Title: Red blood cell metabolites in iron-loaded mice 4 days after 8 Gy gamma irradiation versus no irradiation

Mice were loaded with iron by repeated intravenous iron dextran infusions, totalling 50 mg, to model transfusional iron overload. They were then given 8 Gy of caesium-137 gamma radiation in two fractions three hours apart, or left unirradiated. Red cell extracts from blood collected four days later were profiled by negative-mode LC-MS.

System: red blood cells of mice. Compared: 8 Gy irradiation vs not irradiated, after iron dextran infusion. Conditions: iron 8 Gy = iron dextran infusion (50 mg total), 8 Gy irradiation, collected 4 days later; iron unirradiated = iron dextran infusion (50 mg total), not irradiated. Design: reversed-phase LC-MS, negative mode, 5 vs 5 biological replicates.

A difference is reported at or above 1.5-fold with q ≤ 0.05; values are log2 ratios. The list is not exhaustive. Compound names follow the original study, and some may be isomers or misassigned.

Of 94 compounds compared, 2 were higher and 1 lower in “iron 8 Gy” than in “iron unirradiated”.

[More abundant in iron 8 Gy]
• dAMP  +1.2, 5/5 agree
• Arachidonic acid  +0.6, 5/5 agree

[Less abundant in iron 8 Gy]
• 3-Sulfocatechol  -1.8, 5/5 agree

dAMP and arachidonic acid are higher after irradiation. 3-Sulfocatechol, a sulfated phenolic that can arise in part from gut microbial metabolism, is markedly lower, which may reflect a radiation effect on the intestine or its microbiota.